== GRHPR – Glyoxylate reductase/hydroxypyruvate reductase, Homo sapiens (entries 1 to 282 of 1128) ==

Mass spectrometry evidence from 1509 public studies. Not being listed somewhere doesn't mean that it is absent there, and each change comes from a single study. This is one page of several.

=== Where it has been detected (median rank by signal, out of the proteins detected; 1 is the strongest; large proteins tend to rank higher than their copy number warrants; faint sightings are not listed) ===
- hepatocytes  #63 of 3500 (7 studies, 29 to 240)
- liver  #76 of 4700 (21 studies, middle half 66 to 110)
- primary hepatocytes  #91 of 4900 (3 studies, 56 to 100)
- 2-cell embryo  #100 of 6100 (1 study)
- germinal vesicle oocytes  #100 of 6000 (1 study)
- blastocyst  #140 of 5800 (1 study)
- type 2 skeletal muscle fibers  #87 of 1900 (1 study)
- type 1 skeletal muscle fibers  #93 of 1900 (1 study)
- hepatocyte spheroids  #130 of 3200 (3 studies, 61 to 140)
- kidney tubules  #160 of 5000 (1 study)
- prostate tumor orthograft (Homo sapiens with Mus musculus)  #130 of 3000 (1 study)
- mammary xenograft tumor (Homo sapiens with Mus musculus)  #220 of 8100 (1 study)
- endometrium  #190 of 4000 (1 study)
- HEL cells  #230 of 5500 (1 study)
- right ventricle myocardium  #170 of 2600 (1 study)
- adrenal gland  #260 of 6300 (3 studies, 210 to 990)
- liver spheroids  #210 of 3700 (2 studies, 180 to 230)
- kidney  #180 of 2700 (10 studies, middle half 170 to 280)
- bile  #160 of 2000 (2 studies)
- kidney tubulointerstitium  #300 of 6800 (1 study)
- medulla oblongata  #200 of 2900 (1 study)
- kidney cortex  #270 of 4600 (2 studies, 110 to 420)
- H4 cells  #280 of 5100 (1 study)
- adrenal medulla  #200 of 2400 (1 study)
- BT12 cells  #200 of 2400 (1 study)
- HepaRG cells  #200 of 2200 (3 studies, 160 to 250)
- chronic lymphocytic leukemia cells  #260 of 3800 (3 studies, 260 to 440)
- peripheral blood leukocytes  #280 of 4100 (1 study)
- lentoid bodies  #430 of 8700 (1 study)
- soleus muscle  #330 of 4700 (2 studies)
- right atrium  #350 of 5200 (2 studies, 300 to 400)
- left atrium  #360 of 5300 (1 study)
- oocytes  #220 of 1900 (1 study)
- left ventricle  #380 of 5000 (5 studies, 260 to 550)
- PANC-1 and stellate cell co-culture  #260 of 2200 (1 study)
- premotor cortex  #340 of 3700 (1 study)
- HMy2.C1R cells  #500 of 7700 (1 study)
- stem cell-derived cardiomyocyte aggregates  #360 of 4000 (1 study)
- PEO1 cells  #460 of 6300 (1 study)
- stem cell-derived islets  #400 of 4700 (1 study)
- dermal interstitial fluid  #210 of 1300 (1 study)
- articular chondrocytes  #510 of 7200 (1 study)
- telencephalic organoids  #470 of 5900 (1 study)
- UPMM2 cells  #340 of 3000 (1 study)
- medulloblastoma tumor  #580 of 8300 (1 study)
- retina  #410 of 4100 (2 studies)
- leukemic stem/progenitor cells  #580 of 7800 (1 study)
- A549 cells (Homo sapiens with Influenza A virus)  #550 of 7100 (4 studies, 520 to 860)
- LS180 cells  #680 of 11000 (1 study)
- hepatic progenitor cells  #390 of 3400 (1 study)
- interventricular septum  #500 of 5400 (1 study)
- HepAD38 cells  #450 of 4400 (1 study)
- parietal cortex  #420 of 3700 (1 study)
- prostate cancer organoids  #580 of 7100 (1 study)
- AML cells  #530 of 5800 (4 studies, 390 to 1700)
- LNCaP AI cells  #570 of 6700 (1 study)
- brain  #470 of 4700 (5 studies, 370 to 830)
- cartilage chondrocytes  #380 of 3100 (1 study)
- medulloblastoma  #610 of 7700 (2 studies, 560 to 660)
- skeletal muscle fibers  #340 of 2400 (5 studies, 320 to 650)
- SW1463 cells  #650 of 8600 (1 study)
- UPMM3 cells  #400 of 3200 (1 study)
- KM12C cells  #580 of 6800 (1 study)
- VCaP cells  #560 of 6300 (2 studies, 530 to 590)
- skin organoid epidermis  #600 of 7100 (1 study)
- Huh-7 Lunet cells  #370 of 2700 (1 study)
- adipocytes  #440 of 3700 (2 studies, 410 to 460)
- induced hepatocytes  #550 of 5900 (1 study)
- organotypic epidermis  #590 of 6700 (1 study)
- heart left ventricle  #400 of 3100 (5 studies, 250 to 500)
- teratoma  #420 of 3400 (1 study)
- cultured adipocytes  #560 of 6000 (1 study)
- skin tumor  #590 of 6500 (1 study)
- anus  #370 of 2600 (1 study)
- A549-ACE2 cells (Homo sapiens with Severe acute respiratory syndrome-related coronavirus)  #550 of 5700 (1 study)
- occipital cortex  #460 of 3800 (1 study)
- memory T cells  #550 of 5500 (1 study)
- AML blasts  #560 of 5800 (2 studies, 420 to 700)
- Panc-1 cells  #550 of 5600 (8 studies, middle half 460 to 660)
- RC-K8 cells  #660 of 7800 (1 study)
- NUGC cells  #350 of 2200 (1 study)
- white matter  #380 of 2600 (5 studies, 280 to 840)
- paraganglioma  #440 of 3500 (1 study)
- synovial fibroblasts  #580 of 6000 (1 study)
- hepatocyte-like cells  #430 of 3300 (1 study)
- naive T cells  #550 of 5400 (1 study)
- T2 cells  #520 of 4700 (1 study)
- CHLA-266 cells  #400 of 2700 (1 study)
- synovial membrane  #640 of 7000 (1 study)
- GAMG cells  #640 of 7000 (2 studies, 410 to 870)
- microglia  #650 of 7200 (1 study)
- prostate  #390 of 2500 (5 studies, 320 to 1200)
- bone marrow  #480 of 3800 (2 studies, 460 to 500)
- pluripotent stem cell-derived neurons  #500 of 4100 (1 study)
- jejunal mucosa  #620 of 6400 (1 study)
- tonsil  #470 of 3600 (2 studies, 340 to 590)
- MDA-MB-415 cells  #500 of 4000 (1 study)
- left ventricle myocardium  #410 of 2700 (2 studies, 170 to 640)
- HCC1937 cells  #500 of 4100 (1 study)
- gingival fibroblasts (Homo sapiens with Human alphaherpesvirus 1)  #560 of 5200 (1 study)
- dental pulp stem cells  #520 of 4400 (1 study)
- granulosa cells  #500 of 4000 (4 studies, 420 to 1600)
- CD34+ hematopoietic stem/progenitor cells  #660 of 7000 (1 study)
- glioma stem cells  #660 of 7000 (3 studies, 630 to 730)
- cerebellum  #480 of 3700 (5 studies, 320 to 640)
- mobilized peripheral blood CD34+ cells  #720 of 8300 (1 study)
- thyroid gland  #500 of 4000 (3 studies, 450 to 830)
- jejunal enterocytes  #630 of 6200 (1 study)
- pancreatic cancer cell lines  #470 of 3500 (1 study)
- frontal cortex  #480 of 3500 (6 studies, 400 to 550)
- valve interstitial cells  #700 of 7600 (1 study)
- peripheral blood leukemia cells  #610 of 5600 (3 studies, 600 to 720)
- ovarian tumor  #690 of 7300 (3 studies, 580 to 700)
- 92-1 cells  #440 of 2900 (1 study)
- cerebellar cortex  #320 of 1500 (1 study)
- iPSC-derived retinal pigment epithelium  #710 of 7600 (1 study)
- amygdala  #340 of 1700 (1 study)
- substantia nigra  #470 of 3200 (4 studies, 95 to 620)
- skeletal muscle  #380 of 2100 (17 studies, middle half 350 to 480)
- BLM cells  #730 of 7700 (1 study)
- HUVEC-CS cells  #640 of 5900 (1 study)
- right atrial appendage  #530 of 3900 (1 study)
- retinal pigment epithelium  #710 of 7100 (1 study)
- temporal lobe  #520 of 3800 (1 study)
- OCI-Ly1 cells  #750 of 7900 (1 study)
- OV81.2 cells  #720 of 7200 (1 study)
- blood  #400 of 2200 (2 studies, 380 to 420)
- HEK293T cells (Homo sapiens with Severe acute respiratory syndrome coronavirus 2)  #620 of 5200 (1 study)
- NB1 cells  #780 of 8300 (2 studies, 590 to 960)
- LNCaP cells  #600 of 5000 (8 studies, middle half 380 to 610)
- COR-L24 cells  #790 of 8500 (1 study)
- SW1990 cells  #720 of 7000 (1 study)
- Ramos cells  #580 of 4500 (5 studies, 400 to 650)
- bone marrow plasma cells  #600 of 4900 (2 studies, 340 to 870)
- A549 cells (Homo sapiens with Severe acute respiratory syndrome coronavirus 2)  #550 of 4100 (4 studies, 450 to 860)
- EGI-1 cells  #660 of 5800 (1 study)
- peripheral blood AML blasts  #640 of 5500 (1 study)
- entorhinal cortex  #600 of 4800 (1 study)
- cultured breast cell line  #730 of 6900 (1 study)
- Huh7 xenograft tumor (Homo sapiens with Mus musculus)  #580 of 4400 (1 study)
- ME-1 cells  #670 of 5800 (1 study)
- exocrine pancreas  #680 of 5800 (2 studies, 600 to 760)
- lung microvascular endothelial cells  #600 of 4600 (1 study)
- glomerulus  #380 of 1800 (5 studies, 330 to 580)
- liver metastasis  #750 of 7000 (1 study)
- mature monocyte-derived dendritic cells (Homo sapiens with human herpesvirus 2)  #560 of 3800 (1 study)
- iPSC-derived astrocytes  #740 of 6800 (4 studies, 550 to 1400)
- brown adipocytes  #500 of 3100 (1 study)
- C1R cells  #430 of 2200 (1 study)
- IMR-90 cells  #780 of 7500 (1 study)
- pericytes  #730 of 6500 (1 study)
- naive B cells  #520 of 3300 (2 studies, 440 to 600)
- Panc 10.05 cells  #670 of 5500 (1 study)
- jejunal enteroids  #740 of 6700 (1 study)
- brainstem  #580 of 4000 (1 study)
- 1321N1 cells  #950 of 11000 (1 study)
- SK-OV-3 cells  #610 of 4400 (4 studies, 470 to 1100)
- BT40 cells  #630 of 4600 (1 study)
- frontal lobe  #500 of 3000 (1 study)
- MKL-1 cells (Homo sapiens with Merkel cell polyomavirus)  #580 of 3900 (1 study)
- iris  #490 of 2800 (1 study)
- A549 cells (Homo sapiens with Influenza B virus)  #680 of 5300 (1 study)
- intervertebral disc  #350 of 1400 (1 study)
- cortical organoids  #650 of 4800 (5 studies, 380 to 1300)
- choroid plexus organoids  #740 of 6300 (1 study)
- tubulointerstitium  #340 of 1300 (1 study)
- LGG275 astrocytoma cells  #690 of 5300 (1 study)
- iPSC-derived cardiomyocytes  #640 of 4600 (8 studies, middle half 450 to 1000)
- patient-derived tumoroids  #770 of 6600 (1 study)
- SK-MEL-28 cells  #790 of 7000 (2 studies, 560 to 1000)
- tear fluid  #500 of 2700 (6 studies, 300 to 720)
- meningioma  #380 of 1600 (2 studies, 240 to 530)
- pericytes (Homo sapiens with Human immunodeficiency virus 1 with Severe acute respiratory syndrome coronavirus 2)  #770 of 6500 (1 study)
- kidney organoids  #590 of 3800 (2 studies, 540 to 650)
- ocular surface  #380 of 1600 (1 study)
- pericytes (Homo sapiens with Severe acute respiratory syndrome coronavirus 2)  #770 of 6500 (1 study)
- occipital artery  #620 of 4200 (1 study)
- Kasumi-1 cells  #650 of 4500 (3 studies, 440 to 780)
- colon goblet cells  #790 of 6800 (1 study)
- U251 cells  #710 of 5400 (3 studies, 550 to 880)
- colon  #640 of 4300 (9 studies, middle half 530 to 1100)
- TT cells  #870 of 8100 (1 study)
- olfactory bulb  #540 of 3000 (2 studies, 390 to 680)
- endothelial cells  #640 of 4300 (1 study)
- tear fluid and conjunctival cells  #320 of 1100 (1 study)
- monocytes (Homo sapiens with Zika virus)  #520 of 2800 (1 study)
- A549 cells  #770 of 6200 (32 studies, middle half 590 to 1000)
- UPMD2 cells  #550 of 3200 (1 study)
- meibomian gland carcinoma cells  #600 of 3800 (1 study)
- KM12SM cells  #810 of 6700 (1 study)
- brain organoids (Homo sapiens with Oropouche virus)  #720 of 5200 (1 study)
- lung endothelial cells  #920 of 8500 (1 study)
- prostate cancer cells  #840 of 7100 (3 studies, 790 to 3400)
- dorsolateral prefrontal cortex  #530 of 2800 (1 study)
- colorectal cancer organoids  #680 of 4600 (4 studies, 250 to 800)
- high-grade glioma  #590 of 3500 (2 studies, 450 to 720)
- muscle-tendon tissue  #550 of 3000 (1 study)
- iPSC-derived dopaminergic neurons  #940 of 8800 (1 study)
- mature monocyte-derived dendritic cells (Homo sapiens with human herpesvirus 1)  #620 of 3800 (1 study)
- myocardium  #540 of 2800 (1 study)
- PSN1 cells  #960 of 8900 (1 study)
- NT2 cells  #800 of 6100 (2 studies, 620 to 970)
- skin mast cells  #550 of 2900 (1 study)
- U2OS cells  #710 of 4800 (20 studies, middle half 610 to 1100)
- lymphoma cell lines  #980 of 9100 (1 study)
- iPSC-derived neurons  #840 of 6800 (6 studies, 700 to 1700)
- hippocampus  #660 of 4100 (4 studies, 400 to 1000)
- heart  #540 of 2800 (5 studies, 400 to 1100)
- pancreas  #620 of 3600 (6 studies, 140 to 1200)
- femoral artery  #620 of 3600 (1 study)
- WaGa cells (Homo sapiens with Merkel cell polyomavirus)  #670 of 4200 (1 study)
- thoracic aorta  #850 of 6800 (1 study)
- A549-hACE2 cells  #850 of 6700 (1 study)
- Huh7 cells  #860 of 6900 (13 studies, middle half 580 to 1300)
- SKOV3-IP1 cells  #820 of 6300 (1 study)
- hTERT RPE-1 cells  #880 of 7100 (3 studies, 690 to 2200)
- HUVEC  #820 of 6300 (6 studies, 680 to 1300)
- seminal vesicle  #450 of 1800 (1 study)
- cardiac organoids  #760 of 5200 (2 studies, 720 to 800)
- H1299 cells  #890 of 7300 (3 studies, 490 to 1300)
- SK-BR-3 cells  #780 of 5600 (3 studies, 600 to 2000)
- CD4+CCR6+ T cells  #740 of 5000 (1 study)
- B-ALL cells  #450 of 1800 (1 study)
- Merkel cell carcinoma xenograft tumor (Homo sapiens with Mus musculus)  #1100 of 11000 (1 study)
- ovarian carcinoma  #700 of 4400 (1 study)
- induced neurons  #810 of 5900 (5 studies, 580 to 1100)
- HCCLM3 cells  #810 of 5800 (1 study)
- pancreatic stellate cells  #560 of 2800 (2 studies, 510 to 600)
- cerebral organoids  #780 of 5400 (9 studies, middle half 630 to 1200)
- stratum corneum  #630 of 3500 (1 study)
- infrarenal aorta  #520 of 2300 (1 study)
- A549-ACE2 cells (Homo sapiens with Severe acute respiratory syndrome coronavirus 2)  #800 of 5700 (3 studies, 540 to 1100)
- neural progenitor cells  #810 of 5700 (5 studies, 730 to 1300)
- BT-549 cells  #820 of 5900 (4 studies, 340 to 1300)
- liver endothelial cells  #980 of 8400 (1 study)
- A549-hACE2 cells (Homo sapiens with Severe acute respiratory syndrome coronavirus 2)  #880 of 6700 (1 study)
- SNU-C5 cells (Homo sapiens with Escherichia coli)  #1000 of 9100 (1 study)
- pancreatic cancer cells  #860 of 6300 (3 studies, 630 to 1800)
- HMEC-1 cells  #620 of 3300 (1 study)
- perirhinal cortex  #760 of 4900 (1 study)
- A-498 cells  #790 of 5300 (2 studies, 700 to 880)
- blood outgrowth endothelial cells  #990 of 8300 (1 study)
- SW48 cells  #630 of 3400 (1 study)
- NCI-H23 cells  #800 of 5400 (2 studies, 750 to 860)
- cerebral cortex  #810 of 5500 (5 studies, 610 to 1200)
- SW480 cells  #880 of 6500 (9 studies, middle half 670 to 960)
- CA1 region of hippocampus  #800 of 5300 (1 study)
- left atrial appendage  #510 of 2200 (1 study)
- brainstem organoids  #600 of 3000 (1 study)
- pancreatic stroma  #800 of 5300 (1 study)
- HFF-1 cells  #750 of 4700 (4 studies, 710 to 1100)
- A549 cells (Homo sapiens with Simian adenovirus Y25 with Severe acute respiratory syndrome coronavirus 2)  #880 of 6400 (1 study)
- H4 neuroglioma cells  #650 of 3500 (1 study)
- A549-ACE2 cells  #830 of 5700 (3 studies, 580 to 1200)
- myoblasts (Homo sapiens with Zika virus)  #630 of 3300 (1 study)
- peripheral nerve  #230 of 450 (1 study)
- Huh7 cells (Homo sapiens with Zika virus)  #470 of 1800 (1 study)
- dentate gyrus  #770 of 4900 (1 study)
- kidney endothelial cells  #1000 of 8500 (1 study)
- mesangial cells  #920 of 6800 (1 study)
- differentiated neurons  #630 of 3200 (1 study)
- glioblastoma tumor  #620 of 3100 (1 study)
- DLD-1 cells  #730 of 4200 (8 studies, middle half 610 to 800)
- brain endothelial cells  #1000 of 8500 (1 study)
- C3A cells  #660 of 3400 (1 study)
- GSC456 glioblastoma stem cells  #940 of 7000 (1 study)
- breast tumor  #680 of 3700 (8 studies, middle half 630 to 780)
- patient-derived glioblastoma cells  #720 of 4100 (1 study)
- A431/CCKBR cells  #670 of 3500 (1 study)
- cardiac endothelial cells  #1000 of 8400 (1 study)
- bone marrow mesenchymal stem cells  #720 of 4000 (3 studies, 500 to 2600)
- epidermal keratinocytes  #620 of 2900 (3 studies, 570 to 2000)
- Huh7 cells (Homo sapiens with Poliovirus)  #480 of 1800 (1 study)
- neural stem cells  #1000 of 8400 (2 studies, 790 to 1300)
- anterior lens capsule  #850 of 5500 (1 study)
- MCF10A cells  #670 of 3400 (11 studies, middle half 590 to 1100)
- cardiac microtissue  #660 of 3300 (1 study)
- melanoma  #1000 of 7300 (3 studies, 1000 to 2100)
- internal thoracic artery endothelial cells  #640 of 3000 (1 study)
- monocyte-derived mature dendritic cells (Homo sapiens with Human alphaherpesvirus 1)  #730 of 3900 (1 study)
- BJ fibroblasts  #580 of 2500 (1 study)
- low-grade serous ovarian cancer cells  #680 of 3400 (1 study)